**rpsS (Small ribosomal subunit protein uS19), Staphylococcus aureus**

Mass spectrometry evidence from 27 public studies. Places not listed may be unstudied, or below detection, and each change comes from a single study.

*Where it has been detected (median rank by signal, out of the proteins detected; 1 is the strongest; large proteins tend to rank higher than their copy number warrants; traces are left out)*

- cultured cells  no. 100 of 1300 (21 studies, middle half 46 to 140)

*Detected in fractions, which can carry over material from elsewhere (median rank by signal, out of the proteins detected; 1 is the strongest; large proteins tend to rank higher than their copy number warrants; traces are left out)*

- cultured cells, cytoplasm  no. 54 of 730 (1 study)
- cultured cells, cell surface  no. 71 of 560 (3 studies, 36 to 120)
- cultured cells, culture medium  no. 100 of 800 (3 studies, 100 to 120)

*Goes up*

- monensin-resistant mutant 2 vs susceptible parent strain, in Staphylococcus aureus USA300 JE2 strains grown in Mueller-Hinton broth: 1.4x (n=2)
- monensin-resistant mutant 4 vs susceptible parent strain, in Staphylococcus aureus USA300 JE2 strains grown in Mueller-Hinton broth: 1.4x (n=2)

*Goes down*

- xdrA mutant vs wild type, mid-exponential phase (5 h), in secreted proteins (TCA-precipitated culture supernatant) of Staphylococcus aureus USA300 LAC grown in TSB for 5 h: 7.9x (n=3)
- A549 cell infection environment vs TSB medium, in ciprofloxacin-resistant Staphylococcus aureus (strain NCTC 8325 background): 1.5x (n=3)
- A549 cell infection environment vs TSB medium, in ciprofloxacin-sensitive Staphylococcus aureus (strain NCTC 8325 background): 1.7x (n=3)
- 16 h vs 3 h of growth, in cells of Staphylococcus aureus USA300 LAC grown in TSB: 1.6x (n=4)
- 6 h vs 3 h of growth, in secreted proteins from Staphylococcus aureus USA300 LAC cultures grown in TSB: 4.6x (n=4)
- 16 h vs 3 h of growth, in secreted proteins from Staphylococcus aureus USA300 LAC cultures grown in TSB: 3.1x (n=4)
- SS1045B (0.5 uM, 18 h) vs DMSO vehicle, in culture supernatant (secretome) of methicillin-resistant Staphylococcus aureus MRSA-1369 grown in chemically defined medium: 1.5x (n=3)
- cefazolin (16 µg/mL) vs untreated, in Staphylococcus aureus USA300 JE2 cultures in BHI broth: 2x (n=3)
- growth on bovine serum vs growth on BHI, in Staphylococcus aureus JE2 (MRSA) cultures grown on agar: 2.7x (n=5)
- growth in milk vs growth on BHI, in Staphylococcus aureus JE2 (MRSA) cultures grown on agar: 3.3x (n=5)